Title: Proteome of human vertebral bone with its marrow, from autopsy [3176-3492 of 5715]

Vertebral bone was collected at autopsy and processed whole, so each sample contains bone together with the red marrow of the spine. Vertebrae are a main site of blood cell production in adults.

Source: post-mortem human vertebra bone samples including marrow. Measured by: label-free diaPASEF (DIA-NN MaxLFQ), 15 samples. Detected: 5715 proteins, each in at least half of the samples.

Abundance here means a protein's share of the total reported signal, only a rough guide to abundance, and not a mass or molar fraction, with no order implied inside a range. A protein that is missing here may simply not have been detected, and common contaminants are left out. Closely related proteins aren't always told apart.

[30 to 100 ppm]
• APOC3
• APOL3
• ARHGEF7
• ARID1A
• ATG16L1
• ATP6AP2
• ATXN10
• BRIX1
• CD84
• CEP76
• CETN2
• CFP
• COL7A1
• COQ6
• CRTAP
• CRYZL1
• CST3
• CSTF1
• CTDP1
• CTR9
• DFFA
• DHRS1
• DNAJC19
• DNAJC2
• DOK2
• DPT
• DTNBP1
• E2F4
• GALNT1
• GGPS1
• GTF3C1
• HAPLN1
• HTT
• IPO4
• IRF5
• IRF9
• ISCA2
• ITGAL
• ITGAV
• LPCAT3
• LYAR
• MRPL11
• MRPL15
• MRPL44
• NDC80
• NDUFB7
• NELFCD
• PCCA
• PDCD11
• PDXP
• PLD1
• POLR1D
• PPHLN1
• PPP1R12A
• PTGES2
• PTGFRN
• PZP
• RAB11FIP1
• RABGEF1
• RBP1
• RDH11
• RPE
• RPL29
• RTF1
• SIAE
• SLC25A6
• SLC27A4
• SNX33
• SYNJ2BP
• TANC2
• THUMPD1
• TIMM8A
• TMEM126A
• TMEM256
• TRA2A
• TRIP12
• TRNT1
• TSFM
• TTC13
• UBE2L6
• UBE2S
• UQCR10
• YTHDC2
• ZC3H11A
• ZNF22

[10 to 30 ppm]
• AARS2
• ABCF2
• ACBD3
• ACP3
• ACSL4
• ACYP2
• AHCTF1
• ALDH1A2
• AMBRA1
• AOAH
• APIP
• APP
• ARMC1
• ARMT1
• ARPC1A
• ASCC2
• ASCC3
• ATAD3C/ATAD3A
• ATG4B
• BACC1
• BCL7C
• BLOC1S4
• BRD3
• BSDC1
• C11orf68
• C1orf50
• C2
• C6
• C9orf78
• CACNB1
• CAMK2B/CAMK2G
• CARD8
• CASQ1
• CC2D1B
• CCDC134
• CCDC25
• CD33
• CDC23
• CDH2
• CDK9
• CELF1
• CEP85
• CFDP1
• CHKB
• CHMP5
• CLEC5A
• CNOT10
• CNPY4
• COL15A1
• COMMD1
• COMMD4
• COMMD8
• COPS7B
• CWC22
• CYBRD1
• CYTH1
• DAP3
• DBT
• DDRGK1
• DHRS11
• DNAJB6
• DOP1B
• EHHADH
• EIF2B3
• ELMO2
• ELP1
• ENSA
• ERC1
• ERCC6L
• EXOC1
• EXOSC7
• F10
• FBXO22
• FDFT1
• FIP1L1
• FNBP4
• GABARAPL1
• GALT
• GGCT
• GHDC
• GLRX5
• GLTP
• GMPR
• GNL3
• GOLGA3
• GOLGA7
• GORASP2
• GPHN
• GTF2F1
• HGH1
• HPF1
• IBA57
• IGLV3-19
• INTS10
• IQSEC1
• ITGA2
• ITGA9
• ITIH3
• ITSN2
• KLKB1
• KPNA1
• KPNA6
• LAMA5
• LAMB2
• LAS1L
• LRRC25
• LRRK1
• LYPLAL1
• MAN2C1
• MBD2
• MEAF6
• METAP2
• MFAP1
• MICU1
• MOB3A
• MORC3
• MRPL14
• MRPS25
• MRPS28
• MRRF
• MRTFA
• MSR1
• MXRA5
• MYCBP2
• MYH16
• MYH7B/MYH3/MYH1/…
• MYOF
• NCOA5
• NDEL1/NDE1
• NDUFAF3
• NEURL4
• NFS1
• NIPBL
• NOP16
• NRAS
• PAM16
• PARP14
• PBXIP1
• PCOLCE
• PDK1
• PEAK3
• PHKG2
• PIGK
• PIK3C2A
• PIP4K2B
• PLCB3
• POLDIP2
• POLR1C
• POLR2G
• POP1
• PPIG
• PPIL3
• PPM1F
• PPP1R18
• PPP2R5A
• PPP2R5D
• PPP5C
• PPT1
• PREB
• PRKAG1
• PRKD2
• PSMG1
• PTGS1
• PTPN23
• PTPRA
• PTPRB
• RAB3GAP1
• RAB3IL1
• RAB5A
• RAB6B
• RABEP1
• RALBP1
• RALGAPB
• RANBP10
• RARS2
• RB1
• RBMXL1
• RCOR3/RCOR1
• RNASEH2B
• RNF167
• RNMT
• RRAS
• RUFY2
• SAFB
• SCAMP1
• SCPEP1
• SF1
• SKIC2
• SLC27A3
• SLC4A1AP
• SMPD4
• SNTB1
• SNTB2
• SNW1
• SPC24
• SRPK1
• SRRM2
• SRXN1
• SSBP2/SSBP3
• STAB1
• STAB2
• STUB1
• STX12
• STX4
• TBC1D10B
• TBC1D17
• TBC1D9B
• TIMM50
• TIMP1
• TMEM11
• TMEM33
• TOR4A
• TPRKB
• TRIP13
• TUBGCP3
• UAP1L1
• UBE2H
• UBE3A
• USP24
• VIRMA
• VNN1
• VNN2
• VPS28
• WASH3P/WASH2P
• WDR7
• WDR82
• WRNIP1
• XAB2
• XRCC1
• XRCC4
• ZW10
• ZZEF1